## Proteome of wild-type mouse embryonic (E13.5) neural stem cell neurospheres [1-234 of 7027]

Neural stem cells from embryonic day 13.5 mouse brain were grown as free-floating neurospheres and lysed whole for label-free proteomics. These wild-type cells are the reference for a study of the promyelocytic leukemia protein (PML), a tumour suppressor that organises nuclear PML bodies and is implicated in neural stem cell proliferation, differentiation and mitochondrial metabolism.

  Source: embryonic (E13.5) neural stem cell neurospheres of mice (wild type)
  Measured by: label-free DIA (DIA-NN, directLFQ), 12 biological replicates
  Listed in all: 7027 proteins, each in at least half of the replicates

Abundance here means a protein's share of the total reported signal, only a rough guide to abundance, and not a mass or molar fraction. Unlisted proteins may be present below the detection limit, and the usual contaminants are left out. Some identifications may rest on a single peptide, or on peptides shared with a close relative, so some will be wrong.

{"Rank": 1, "Gene name": "H2bc9/H2bc4", "Protein name": "Histone H2B type 1-H", "Share (%)": 1.5}
{"Rank": 2, "Gene name": "Actb/Actg1/Actg2/…", "Protein name": "Actin, cytoplasmic 1", "Share (%)": 1.4}
{"Rank": 3, "Gene name": "H4c1", "Protein name": "Histone H4", "Share (%)": 1.3}
{"Rank": 4, "Gene name": "Hspa8", "Protein name": "Heat shock cognate 71 kDa protein", "Share (%)": 1.2}
{"Rank": 5, "Gene name": "Ckb", "Protein name": "Creatine kinase B-type", "Share (%)": 1.2}
{"Rank": 6, "Gene name": "Gapdh", "Protein name": "Glyceraldehyde-3-phosphate dehydrogenase", "Share (%)": 0.97}
{"Rank": 7, "Gene name": "Eef1a1/Eef1a2", "Protein name": "Elongation factor 1-alpha 1", "Share (%)": 0.86}
{"Rank": 8, "Gene name": "Tuba4a/Tuba1c", "Protein name": "Tubulin alpha-4A chain", "Share (%)": 0.82}
{"Rank": 9, "Gene name": "Hsp90aa1/Hsp90ab1", "Protein name": "Heat shock protein HSP 90-alpha", "Share (%)": 0.82}
{"Rank": 10, "Gene name": "Hsp90ab1", "Protein name": "Heat shock protein HSP 90-beta", "Share (%)": 0.79}
{"Rank": 11, "Gene name": "Atp5f1b", "Protein name": "ATP synthase F(1) complex catalytic subunit beta, mitochondrial", "Share (%)": 0.78}
{"Rank": 12, "Gene name": "Eno1", "Protein name": "Alpha-enolase", "Share (%)": 0.75}
{"Rank": 13, "Gene name": "Tubb1/Tubb4b/Tubb5/…", "Protein name": "Tubulin beta-1 chain", "Share (%)": 0.74}
{"Rank": 14, "Gene name": "Ppia", "Protein name": "Peptidyl-prolyl cis-trans isomerase A", "Share (%)": 0.7}
{"Rank": 15, "Gene name": "Vim", "Protein name": "Vimentin", "Share (%)": 0.69}
{"Rank": 16, "Gene name": "Eef2", "Protein name": "Elongation factor 2", "Share (%)": 0.63}
{"Rank": 17, "Gene name": "Tuba1c", "Protein name": "Tubulin alpha-1C chain", "Share (%)": 0.62}
{"Rank": 18, "Gene name": "H3-5/H3c1/H3c2/…", "Protein name": "Histone H3.3C", "Share (%)": 0.62}
{"Rank": 19, "Gene name": "Hspd1", "Protein name": "60 kDa heat shock protein, mitochondrial", "Share (%)": 0.59}
{"Rank": 20, "Gene name": "Aco2", "Protein name": "Aconitate hydratase, mitochondrial", "Share (%)": 0.57}
{"Rank": 21, "Gene name": "Atp5f1a", "Protein name": "ATP synthase F(1) complex subunit alpha, mitochondrial", "Share (%)": 0.56}
{"Rank": 22, "Gene name": "H2bc21/H2bu2", "Protein name": "Histone H2B type 2-E", "Share (%)": 0.56}
{"Rank": 23, "Gene name": "H2ax/H2ac21", "Protein name": "Histone H2AX", "Share (%)": 0.55}
{"Rank": 24, "Gene name": "Fabp7", "Protein name": "Fatty acid-binding protein, brain", "Share (%)": 0.54}
{"Rank": 25, "Gene name": "H1-2/H1-3", "Protein name": "Histone H1.2", "Share (%)": 0.52}
{"Rank": 26, "Gene name": "Pkm", "Protein name": "Pyruvate kinase PKM", "Share (%)": 0.51}
{"Rank": 27, "Gene name": "Hsp90b1", "Protein name": "Endoplasmin", "Share (%)": 0.48}
{"Rank": 28, "Gene name": "Hnrnpu", "Protein name": "Heterogeneous nuclear ribonucleoprotein U", "Share (%)": 0.43}
{"Rank": 29, "Gene name": "Hspa5", "Protein name": "Endoplasmic reticulum chaperone BiP", "Share (%)": 0.42}
{"Rank": 30, "Gene name": "Mdh2", "Protein name": "Malate dehydrogenase, mitochondrial", "Share (%)": 0.4}
{"Rank": 31, "Gene name": "Hspa9", "Protein name": "Stress-70 protein, mitochondrial", "Share (%)": 0.39}
{"Rank": 32, "Gene name": "Pgk1", "Protein name": "Phosphoglycerate kinase 1", "Share (%)": 0.38}
{"Rank": 33, "Gene name": "Pdia3", "Protein name": "Protein disulfide-isomerase A3", "Share (%)": 0.37}
{"Rank": 34, "Gene name": "Rps27a", "Protein name": "Ubiquitin-ribosomal protein eS31 fusion protein", "Share (%)": 0.36}
{"Rank": 35, "Gene name": "Fasn", "Protein name": "Fatty acid synthase", "Share (%)": 0.35}
{"Rank": 36, "Gene name": "Tubb4b/Tubb5/Tubb2a/…", "Protein name": "Tubulin beta-4B chain", "Share (%)": 0.35}
{"Rank": 37, "Gene name": "Slc25a5", "Protein name": "ADP/ATP translocase 2", "Share (%)": 0.33}
{"Rank": 38, "Gene name": "Slc25a4/Slc25a5/Slc25a31", "Protein name": "ADP/ATP translocase 1", "Share (%)": 0.31}
{"Rank": 39, "Gene name": "Tkt", "Protein name": "Transketolase", "Share (%)": 0.31}
{"Rank": 40, "Gene name": "Cs", "Protein name": "Citrate synthase, mitochondrial", "Share (%)": 0.31}
{"Rank": 41, "Gene name": "Aldoc", "Protein name": "Fructose-bisphosphate aldolase C", "Share (%)": 0.3}
{"Rank": 42, "Gene name": "Ncl", "Protein name": "Nucleolin", "Share (%)": 0.29}
{"Rank": 43, "Gene name": "Calr", "Protein name": "Calreticulin", "Share (%)": 0.29}
{"Rank": 44, "Gene name": "Vcp", "Protein name": "Transitional endoplasmic reticulum ATPase", "Share (%)": 0.29}
{"Rank": 45, "Gene name": "Vdac1", "Protein name": "Non-selective voltage-gated ion channel VDAC1", "Share (%)": 0.28}
{"Rank": 46, "Gene name": "Uba1", "Protein name": "Ubiquitin-like modifier-activating enzyme 1", "Share (%)": 0.27}
{"Rank": 47, "Gene name": "Canx", "Protein name": "Calnexin", "Share (%)": 0.26}
{"Rank": 48, "Gene name": "Cltc", "Protein name": "Clathrin heavy chain 1", "Share (%)": 0.25}
{"Rank": 49, "Gene name": "Rps3a", "Protein name": "Small ribosomal subunit protein eS1", "Share (%)": 0.25}
{"Rank": 50, "Gene name": "Lmnb1", "Protein name": "Lamin-B1", "Share (%)": 0.25}
{"Rank": 51, "Gene name": "Rps3", "Protein name": "Small ribosomal subunit protein uS3", "Share (%)": 0.25}
{"Rank": 52, "Gene name": "Ywhaz", "Protein name": "14-3-3 protein zeta/delta", "Share (%)": 0.25}
{"Rank": 53, "Gene name": "Dync1h1", "Protein name": "Cytoplasmic dynein 1 heavy chain 1", "Share (%)": 0.24}
{"Rank": 54, "Gene name": "Ywhae", "Protein name": "14-3-3 protein epsilon", "Share (%)": 0.24}
{"Rank": 55, "Gene name": "Ldha", "Protein name": "L-lactate dehydrogenase A chain", "Share (%)": 0.24}
{"Rank": 56, "Gene name": "Aldoa", "Protein name": "Fructose-bisphosphate aldolase A", "Share (%)": 0.23}
{"Rank": 57, "Gene name": "Glud1", "Protein name": "Glutamate dehydrogenase 1, mitochondrial", "Share (%)": 0.23}
{"Rank": 58, "Gene name": "Rpl4", "Protein name": "Large ribosomal subunit protein uL4", "Share (%)": 0.23}
{"Rank": 59, "Gene name": "Tpi1", "Protein name": "Triosephosphate isomerase", "Share (%)": 0.23}
{"Rank": 60, "Gene name": "Phgdh", "Protein name": "D-3-phosphoglycerate dehydrogenase", "Share (%)": 0.23}
{"Rank": 61, "Gene name": "Rpl7", "Protein name": "Large ribosomal subunit protein uL30", "Share (%)": 0.23}
{"Rank": 62, "Gene name": "Hnrnpa3", "Protein name": "Heterogeneous nuclear ribonucleoprotein A3", "Share (%)": 0.22}
{"Rank": 63, "Gene name": "Cfl1", "Protein name": "Cofilin-1", "Share (%)": 0.22}
{"Rank": 64, "Gene name": "Cct8", "Protein name": "T-complex protein 1 subunit theta", "Share (%)": 0.22}
{"Rank": 65, "Gene name": "Prdx1", "Protein name": "Peroxiredoxin-1", "Share (%)": 0.22}
{"Rank": 66, "Gene name": "Actg2/Acta1", "Protein name": "Actin, gamma-enteric smooth muscle", "Share (%)": 0.21}
{"Rank": 67, "Gene name": "Hnrnpa2b1", "Protein name": "Heterogeneous nuclear ribonucleoproteins A2/B1", "Share (%)": 0.21}
{"Rank": 68, "Gene name": "Pgam1", "Protein name": "Phosphoglycerate mutase 1", "Share (%)": 0.2}
{"Rank": 69, "Gene name": "Rps2", "Protein name": "Small ribosomal subunit protein uS5", "Share (%)": 0.2}
{"Rank": 70, "Gene name": "H1-5", "Protein name": "Histone H1.5", "Share (%)": 0.2}
{"Rank": 71, "Gene name": "Gpi", "Protein name": "Glucose-6-phosphate isomerase", "Share (%)": 0.2}
{"Rank": 72, "Gene name": "Myh9", "Protein name": "Myosin-9", "Share (%)": 0.2}
{"Rank": 73, "Gene name": "Rps8", "Protein name": "Small ribosomal subunit protein eS8", "Share (%)": 0.2}
{"Rank": 74, "Gene name": "Pabpc1", "Protein name": "Polyadenylate-binding protein 1", "Share (%)": 0.2}
{"Rank": 75, "Gene name": "P4hb", "Protein name": "Protein disulfide-isomerase", "Share (%)": 0.19}
{"Rank": 76, "Gene name": "Txn", "Protein name": "Thioredoxin", "Share (%)": 0.19}
{"Rank": 77, "Gene name": "Tubb2a/Tubb2b", "Protein name": "Tubulin beta-2A chain", "Share (%)": 0.19}
{"Rank": 78, "Gene name": "Rps4x", "Protein name": "Small ribosomal subunit protein eS4", "Share (%)": 0.19}
{"Rank": 79, "Gene name": "Hnrnpm", "Protein name": "Heterogeneous nuclear ribonucleoprotein M", "Share (%)": 0.19}
{"Rank": 80, "Gene name": "Acadl", "Protein name": "Long-chain specific acyl-CoA dehydrogenase, mitochondrial", "Share (%)": 0.19}
{"Rank": 81, "Gene name": "Tubb5/Tubb2a/Tubb2b/…", "Protein name": "Tubulin beta-5 chain", "Share (%)": 0.18}
{"Rank": 82, "Gene name": "Slc25a3", "Protein name": "Solute carrier family 25 member 3", "Share (%)": 0.18}
{"Rank": 83, "Gene name": "Dpysl2", "Protein name": "Dihydropyrimidinase-related protein 2", "Share (%)": 0.17}
{"Rank": 84, "Gene name": "Fabp5", "Protein name": "Fatty acid-binding protein 5", "Share (%)": 0.17}
{"Rank": 85, "Gene name": "Hadha", "Protein name": "Trifunctional enzyme subunit alpha, mitochondrial", "Share (%)": 0.17}
{"Rank": 86, "Gene name": "Hnrnpk", "Protein name": "Heterogeneous nuclear ribonucleoprotein K", "Share (%)": 0.17}
{"Rank": 87, "Gene name": "Rpl6", "Protein name": "Large ribosomal subunit protein eL6", "Share (%)": 0.17}
{"Rank": 88, "Gene name": "Hmgb1", "Protein name": "High mobility group protein B1", "Share (%)": 0.17}
{"Rank": 89, "Gene name": "Cct3", "Protein name": "T-complex protein 1 subunit gamma", "Share (%)": 0.17}
{"Rank": 90, "Gene name": "Rpl7a", "Protein name": "Large ribosomal subunit protein eL8", "Share (%)": 0.16}
{"Rank": 91, "Gene name": "Hspa1l/Hspa2/Hspa1b/…", "Protein name": "Heat shock 70 kDa protein 1-like", "Share (%)": 0.16}
{"Rank": 92, "Gene name": "Stip1", "Protein name": "Stress-induced-phosphoprotein 1", "Share (%)": 0.16}
{"Rank": 93, "Gene name": "H2ac1", "Protein name": "Histone H2A", "Share (%)": 0.15}
{"Rank": 94, "Gene name": "Slc3a2", "Protein name": "Amino acid transporter heavy chain SLC3A2", "Share (%)": 0.15}
{"Rank": 95, "Gene name": "Pdia4", "Protein name": "Protein disulfide-isomerase A4", "Share (%)": 0.15}
{"Rank": 96, "Gene name": "Uqcrc2", "Protein name": "Cytochrome b-c1 complex subunit 2, mitochondrial", "Share (%)": 0.15}
{"Rank": 97, "Gene name": "Pebp1", "Protein name": "Phosphatidylethanolamine-binding protein 1", "Share (%)": 0.15}
{"Rank": 98, "Gene name": "Acly", "Protein name": "ATP-citrate synthase", "Share (%)": 0.14}
{"Rank": 99, "Gene name": "Hnrnpa1", "Protein name": "Heterogeneous nuclear ribonucleoprotein A1", "Share (%)": 0.14}
{"Rank": 100, "Gene name": "Msn", "Protein name": "Moesin", "Share (%)": 0.14}
{"Rank": 101, "Gene name": "Atp5po", "Protein name": "ATP synthase peripheral stalk subunit OSCP, mitochondrial", "Share (%)": 0.14}
{"Rank": 102, "Gene name": "Atp1a2", "Protein name": "Sodium/potassium-transporting ATPase subunit alpha-2", "Share (%)": 0.14}
{"Rank": 103, "Gene name": "Idh1", "Protein name": "Isocitrate dehydrogenase [NADP] cytoplasmic", "Share (%)": 0.14}
{"Rank": 104, "Gene name": "Rpl5", "Protein name": "Large ribosomal subunit protein uL18", "Share (%)": 0.14}
{"Rank": 105, "Gene name": "Ran", "Protein name": "GTP-binding nuclear protein Ran", "Share (%)": 0.14}
{"Rank": 106, "Gene name": "Hspe1", "Protein name": "10 kDa heat shock protein, mitochondrial", "Share (%)": 0.14}
{"Rank": 107, "Gene name": "Acat1", "Protein name": "Acetyl-CoA acetyltransferase, mitochondrial", "Share (%)": 0.13}
{"Rank": 108, "Gene name": "Hspa4", "Protein name": "Heat shock 70 kDa protein 4", "Share (%)": 0.13}
{"Rank": 109, "Gene name": "H1-4", "Protein name": "Histone H1.4", "Share (%)": 0.13}
{"Rank": 110, "Gene name": "Cct2", "Protein name": "T-complex protein 1 subunit beta", "Share (%)": 0.13}
{"Rank": 111, "Gene name": "Cct4", "Protein name": "T-complex protein 1 subunit delta", "Share (%)": 0.13}
{"Rank": 112, "Gene name": "Got2", "Protein name": "Aspartate aminotransferase, mitochondrial", "Share (%)": 0.13}
{"Rank": 113, "Gene name": "Cand1", "Protein name": "Cullin-associated NEDD8-dissociated protein 1", "Share (%)": 0.13}
{"Rank": 114, "Gene name": "Eif4a1", "Protein name": "Eukaryotic initiation factor 4A-I", "Share (%)": 0.13}
{"Rank": 115, "Gene name": "Mdh1", "Protein name": "Malate dehydrogenase, cytoplasmic", "Share (%)": 0.13}
{"Rank": 116, "Gene name": "Rpl17", "Protein name": "Large ribosomal subunit protein uL22", "Share (%)": 0.13}
{"Rank": 117, "Gene name": "Rack1", "Protein name": "Small ribosomal subunit protein RACK1", "Share (%)": 0.13}
{"Rank": 118, "Gene name": "Npm1", "Protein name": "Nucleophosmin", "Share (%)": 0.13}
{"Rank": 119, "Gene name": "Ddx5", "Protein name": "Probable ATP-dependent RNA helicase DDX5", "Share (%)": 0.13}
{"Rank": 120, "Gene name": "Prdx2", "Protein name": "Peroxiredoxin-2", "Share (%)": 0.13}
{"Rank": 121, "Gene name": "Sptbn1", "Protein name": "Spectrin beta chain, non-erythrocytic 1", "Share (%)": 0.13}
{"Rank": 122, "Gene name": "Syncrip", "Protein name": "Heterogeneous nuclear ribonucleoprotein Q", "Share (%)": 0.13}
{"Rank": 123, "Gene name": "Rpn1", "Protein name": "Dolichyl-diphosphooligosaccharide--protein glycosyltransferase subunit 1", "Share (%)": 0.13}
{"Rank": 124, "Gene name": "Hadhb", "Protein name": "Trifunctional enzyme subunit beta, mitochondrial", "Share (%)": 0.12}
{"Rank": 125, "Gene name": "Hmgcs1", "Protein name": "Hydroxymethylglutaryl-CoA synthase, cytoplasmic", "Share (%)": 0.12}
{"Rank": 126, "Gene name": "Atp2a2", "Protein name": "Sarcoplasmic/endoplasmic reticulum calcium ATPase 2", "Share (%)": 0.12}
{"Rank": 127, "Gene name": "Cct5", "Protein name": "T-complex protein 1 subunit epsilon", "Share (%)": 0.12}
{"Rank": 128, "Gene name": "Gstm1", "Protein name": "Glutathione S-transferase Mu 1", "Share (%)": 0.12}
{"Rank": 129, "Gene name": "Snd1", "Protein name": "Staphylococcal nuclease domain-containing protein 1", "Share (%)": 0.12}
{"Rank": 130, "Gene name": "Eef1g", "Protein name": "Elongation factor 1-gamma", "Share (%)": 0.12}
{"Rank": 131, "Gene name": "Myh10", "Protein name": "Myosin-10", "Share (%)": 0.11}
{"Rank": 132, "Gene name": "Sptan1", "Protein name": "Spectrin alpha chain, non-erythrocytic 1", "Share (%)": 0.11}
{"Rank": 133, "Gene name": "Hsd17b4", "Protein name": "Peroxisomal multifunctional enzyme type 2", "Share (%)": 0.11}
{"Rank": 134, "Gene name": "Ppib", "Protein name": "Peptidyl-prolyl cis-trans isomerase B", "Share (%)": 0.11}
{"Rank": 135, "Gene name": "Rps14", "Protein name": "Small ribosomal subunit protein uS11", "Share (%)": 0.11}
{"Rank": 136, "Gene name": "Hnrnpl", "Protein name": "Heterogeneous nuclear ribonucleoprotein L", "Share (%)": 0.11}
{"Rank": 137, "Gene name": "Nefm/Vim/Des/…", "Protein name": "Neurofilament medium polypeptide", "Share (%)": 0.11}
{"Rank": 138, "Gene name": "Psat1", "Protein name": "Phosphoserine aminotransferase", "Share (%)": 0.11}
{"Rank": 139, "Gene name": "Cct7", "Protein name": "T-complex protein 1 subunit eta", "Share (%)": 0.11}
{"Rank": 140, "Gene name": "Glul", "Protein name": "Glutamine synthetase", "Share (%)": 0.11}
{"Rank": 141, "Gene name": "Hmgb2", "Protein name": "High mobility group protein B2", "Share (%)": 0.11}
{"Rank": 142, "Gene name": "Hnrnpc", "Protein name": "Heterogeneous nuclear ribonucleoproteins C1/C2", "Share (%)": 0.11}
{"Rank": 143, "Gene name": "Eprs1", "Protein name": "Bifunctional glutamate/proline--tRNA ligase", "Share (%)": 0.11}
{"Rank": 144, "Gene name": "Gdi2", "Protein name": "Rab GDP dissociation inhibitor beta", "Share (%)": 0.11}
{"Rank": 145, "Gene name": "Lrpprc", "Protein name": "Leucine-rich PPR motif-containing protein, mitochondrial", "Share (%)": 0.11}
{"Rank": 146, "Gene name": "H1-1", "Protein name": "Histone H1.1", "Share (%)": 0.11}
{"Rank": 147, "Gene name": "Shmt2", "Protein name": "Serine hydroxymethyltransferase, mitochondrial", "Share (%)": 0.11}
{"Rank": 148, "Gene name": "Rpl12", "Protein name": "Large ribosomal subunit protein uL11", "Share (%)": 0.11}
{"Rank": 149, "Gene name": "Eif3a", "Protein name": "Eukaryotic translation initiation factor 3 subunit A", "Share (%)": 0.11}
{"Rank": 150, "Gene name": "Rpl23", "Protein name": "Large ribosomal subunit protein uL14", "Share (%)": 0.1}
{"Rank": 151, "Gene name": "Rps19", "Protein name": "Small ribosomal subunit protein eS19", "Share (%)": 0.1}
{"Rank": 152, "Gene name": "Hspa2/Hspa8", "Protein name": "Heat shock-related 70 kDa protein 2", "Share (%)": 0.1}
{"Rank": 153, "Gene name": "Ddah1", "Protein name": "N(G),N(G)-dimethylarginine dimethylaminohydrolase 1", "Share (%)": 0.1}
{"Rank": 154, "Gene name": "Septin2", "Protein name": "Septin-2", "Share (%)": 0.1}
{"Rank": 155, "Gene name": "Rpl13", "Protein name": "Large ribosomal subunit protein eL13", "Share (%)": 0.1}
{"Rank": 156, "Gene name": "Macroh2a1", "Protein name": "Core histone macro-H2A.1", "Share (%)": 0.1}
{"Rank": 157, "Gene name": "Sdha", "Protein name": "Succinate dehydrogenase [ubiquinone] flavoprotein subunit, mitochondrial", "Share (%)": 0.1}
{"Rank": 158, "Gene name": "Mthfd1", "Protein name": "C-1-tetrahydrofolate synthase, cytoplasmic", "Share (%)": 0.1}
{"Rank": 159, "Gene name": "Dpysl3", "Protein name": "Dihydropyrimidinase-related protein 3", "Share (%)": 0.1}
{"Rank": 160, "Gene name": "Matr3", "Protein name": "Matrin-3", "Share (%)": 0.1}
{"Rank": 161, "Gene name": "Nono", "Protein name": "Non-POU domain-containing octamer-binding protein", "Share (%)": 0.1}
{"Rank": 162, "Gene name": "Rps9", "Protein name": "Small ribosomal subunit protein uS4", "Share (%)": 0.1}
{"Rank": 163, "Gene name": "Myef2", "Protein name": "Myelin expression factor 2", "Share (%)": 0.1}
{"Rank": 164, "Gene name": "Cct6a", "Protein name": "T-complex protein 1 subunit zeta", "Share (%)": 0.099}
{"Rank": 165, "Gene name": "Psmd2", "Protein name": "26S proteasome non-ATPase regulatory subunit 2", "Share (%)": 0.099}
{"Rank": 166, "Gene name": "Vdac2", "Protein name": "Non-selective voltage-gated ion channel VDAC2", "Share (%)": 0.098}
{"Rank": 167, "Gene name": "Pfn1", "Protein name": "Profilin-1", "Share (%)": 0.098}
{"Rank": 168, "Gene name": "Ganab", "Protein name": "Neutral alpha-glucosidase AB", "Share (%)": 0.097}
{"Rank": 169, "Gene name": "Rplp0", "Protein name": "Large ribosomal subunit protein uL10", "Share (%)": 0.097}
{"Rank": 170, "Gene name": "Arhgdia", "Protein name": "Rho GDP-dissociation inhibitor 1", "Share (%)": 0.095}
{"Rank": 171, "Gene name": "Fkbp4", "Protein name": "Peptidyl-prolyl cis-trans isomerase FKBP4", "Share (%)": 0.094}
{"Rank": 172, "Gene name": "Chd4", "Protein name": "Chromodomain-helicase-DNA-binding protein 4", "Share (%)": 0.094}
{"Rank": 173, "Gene name": "H2bu2", "Protein name": "H2B.U histone 2", "Share (%)": 0.094}
{"Rank": 174, "Gene name": "Sdhb", "Protein name": "Succinate dehydrogenase [ubiquinone] iron-sulfur subunit, mitochondrial", "Share (%)": 0.093}
{"Rank": 175, "Gene name": "Hnrnpab", "Protein name": "Heterogeneous nuclear ribonucleoprotein A/B", "Share (%)": 0.092}
{"Rank": 176, "Gene name": "Rpl3", "Protein name": "Large ribosomal subunit protein uL3", "Share (%)": 0.091}
{"Rank": 177, "Gene name": "Cat", "Protein name": "Catalase", "Share (%)": 0.091}
{"Rank": 178, "Gene name": "Immt", "Protein name": "MICOS complex subunit Mic60", "Share (%)": 0.091}
{"Rank": 179, "Gene name": "Ptges3", "Protein name": "Prostaglandin E synthase 3", "Share (%)": 0.091}
{"Rank": 180, "Gene name": "Ephx1", "Protein name": "Epoxide hydrolase 1", "Share (%)": 0.09}
{"Rank": 181, "Gene name": "Trim28", "Protein name": "Transcription intermediary factor 1-beta", "Share (%)": 0.09}
{"Rank": 182, "Gene name": "Myo6", "Protein name": "Unconventional myosin-VI", "Share (%)": 0.09}
{"Rank": 183, "Gene name": "Septin9", "Protein name": "Septin-9", "Share (%)": 0.088}
{"Rank": 184, "Gene name": "Ldhb", "Protein name": "L-lactate dehydrogenase B chain", "Share (%)": 0.088}
{"Rank": 185, "Gene name": "Rps20", "Protein name": "Small ribosomal subunit protein uS10", "Share (%)": 0.087}
{"Rank": 186, "Gene name": "Pdia6", "Protein name": "Protein disulfide-isomerase A6", "Share (%)": 0.087}
{"Rank": 187, "Gene name": "Gcn1", "Protein name": "Stalled ribosome sensor GCN1", "Share (%)": 0.086}
{"Rank": 188, "Gene name": "Serpinh1", "Protein name": "Serpin H1", "Share (%)": 0.086}
{"Rank": 189, "Gene name": "Nme1/Nme2", "Protein name": "Nucleoside diphosphate kinase A", "Share (%)": 0.086}
{"Rank": 190, "Gene name": "Cycs", "Protein name": "Cytochrome c, somatic", "Share (%)": 0.086}
{"Rank": 191, "Gene name": "Ddx1", "Protein name": "ATP-dependent RNA helicase DDX1", "Share (%)": 0.085}
{"Rank": 192, "Gene name": "Aars1", "Protein name": "Alanine--tRNA ligase, cytoplasmic", "Share (%)": 0.085}
{"Rank": 193, "Gene name": "Nme2", "Protein name": "Nucleoside diphosphate kinase B", "Share (%)": 0.084}
{"Rank": 194, "Gene name": "Tubb2b", "Protein name": "Tubulin beta-2B chain", "Share (%)": 0.084}
{"Rank": 195, "Gene name": "Npepps", "Protein name": "Puromycin-sensitive aminopeptidase", "Share (%)": 0.084}
{"Rank": 196, "Gene name": "Rbmxl1/Rbmx", "Protein name": "RNA binding motif protein, X-linked-like-1", "Share (%)": 0.084}
{"Rank": 197, "Gene name": "Dlat", "Protein name": "Dihydrolipoyllysine-residue acetyltransferase component of pyruvate dehydrogenase complex, mitochondrial", "Share (%)": 0.082}
{"Rank": 198, "Gene name": "Rps6", "Protein name": "Small ribosomal subunit protein eS6", "Share (%)": 0.082}
{"Rank": 199, "Gene name": "Cad", "Protein name": "Multifunctional protein CAD", "Share (%)": 0.082}
{"Rank": 200, "Gene name": "Aldh1l1", "Protein name": "Cytosolic 10-formyltetrahydrofolate dehydrogenase", "Share (%)": 0.081}
{"Rank": 201, "Gene name": "Eif4g1", "Protein name": "Eukaryotic translation initiation factor 4 gamma 1", "Share (%)": 0.081}
{"Rank": 202, "Gene name": "Rpl10a", "Protein name": "Large ribosomal subunit protein uL1", "Share (%)": 0.08}
{"Rank": 203, "Gene name": "Gpd2", "Protein name": "Glycerol-3-phosphate dehydrogenase, mitochondrial", "Share (%)": 0.08}
{"Rank": 204, "Gene name": "Dars1", "Protein name": "Aspartate--tRNA ligase, cytoplasmic", "Share (%)": 0.08}
{"Rank": 205, "Gene name": "Rtcb", "Protein name": "RNA-splicing ligase RtcB homolog", "Share (%)": 0.08}
{"Rank": 206, "Gene name": "Ogdh", "Protein name": "2-oxoglutarate dehydrogenase complex component E1", "Share (%)": 0.08}
{"Rank": 207, "Gene name": "Sfpq", "Protein name": "Splicing factor, proline- and glutamine-rich", "Share (%)": 0.08}
{"Rank": 208, "Gene name": "Pcbp1", "Protein name": "Poly(rC)-binding protein 1", "Share (%)": 0.079}
{"Rank": 209, "Gene name": "Psmc3", "Protein name": "26S proteasome regulatory subunit 6A", "Share (%)": 0.079}
{"Rank": 210, "Gene name": "Rps13", "Protein name": "Small ribosomal subunit protein uS15", "Share (%)": 0.079}
{"Rank": 211, "Gene name": "Kpnb1", "Protein name": "Importin subunit beta-1", "Share (%)": 0.079}
{"Rank": 212, "Gene name": "Fh", "Protein name": "Fumarate hydratase, mitochondrial", "Share (%)": 0.079}
{"Rank": 213, "Gene name": "Gdi1/Gdi2", "Protein name": "Rab GDP dissociation inhibitor alpha", "Share (%)": 0.079}
{"Rank": 214, "Gene name": "Rab7a", "Protein name": "Ras-related protein Rab-7a", "Share (%)": 0.079}
{"Rank": 215, "Gene name": "Ctsd", "Protein name": "Cathepsin D", "Share (%)": 0.079}
{"Rank": 216, "Gene name": "Hnrnpul2", "Protein name": "Heterogeneous nuclear ribonucleoprotein U-like protein 2", "Share (%)": 0.078}
{"Rank": 217, "Gene name": "Hyou1", "Protein name": "Hypoxia up-regulated protein 1", "Share (%)": 0.078}
{"Rank": 218, "Gene name": "Etfa", "Protein name": "Electron transfer flavoprotein subunit alpha, mitochondrial", "Share (%)": 0.078}
{"Rank": 219, "Gene name": "Ipo5", "Protein name": "Importin-5", "Share (%)": 0.078}
{"Rank": 220, "Gene name": "Septin7", "Protein name": "Septin-7", "Share (%)": 0.078}
{"Rank": 221, "Gene name": "Tcp1", "Protein name": "T-complex protein 1 subunit alpha", "Share (%)": 0.078}
{"Rank": 222, "Gene name": "Idh2", "Protein name": "Isocitrate dehydrogenase [NADP], mitochondrial", "Share (%)": 0.078}
{"Rank": 223, "Gene name": "Slc1a3", "Protein name": "Excitatory amino acid transporter 1", "Share (%)": 0.078}
{"Rank": 224, "Gene name": "Atp5mg", "Protein name": "ATP synthase F(0) complex subunit g, mitochondrial", "Share (%)": 0.077}
{"Rank": 225, "Gene name": "Prdx6", "Protein name": "Peroxiredoxin-6", "Share (%)": 0.077}
{"Rank": 226, "Gene name": "Psma1", "Protein name": "Proteasome subunit alpha type-1", "Share (%)": 0.077}
{"Rank": 227, "Gene name": "Dhx9", "Protein name": "ATP-dependent RNA helicase A", "Share (%)": 0.077}
{"Rank": 228, "Gene name": "Map4", "Protein name": "Microtubule-associated protein 4", "Share (%)": 0.076}
{"Rank": 229, "Gene name": "Psmd11", "Protein name": "26S proteasome non-ATPase regulatory subunit 11", "Share (%)": 0.076}
{"Rank": 230, "Gene name": "Rps7", "Protein name": "Small ribosomal subunit protein eS7", "Share (%)": 0.075}
{"Rank": 231, "Gene name": "Gatm", "Protein name": "Glycine amidinotransferase, mitochondrial", "Share (%)": 0.075}
{"Rank": 232, "Gene name": "Atic", "Protein name": "Bifunctional purine biosynthesis protein ATIC", "Share (%)": 0.075}
{"Rank": 233, "Gene name": "Pgd", "Protein name": "6-phosphogluconate dehydrogenase, decarboxylating", "Share (%)": 0.075}
{"Rank": 234, "Gene name": "Rpl10", "Protein name": "Large ribosomal subunit protein uL16", "Share (%)": 0.075}

Besides histones, cytoskeletal proteins, chaperones and glycolytic enzymes, the most abundant proteins include brain fatty acid-binding protein (Fabp7), a radial glia and neural progenitor marker, along with vimentin and brain-type creatine kinase, as expected of neural progenitors. Fatty acid synthase and several mitochondrial enzymes, such as ATP synthase subunits, aconitase and citrate synthase, also rank high. Values are shares of total measured protein intensity, not absolute amounts. Each biological sample was injected three times, so the replicates are technical repeats of fewer biological samples.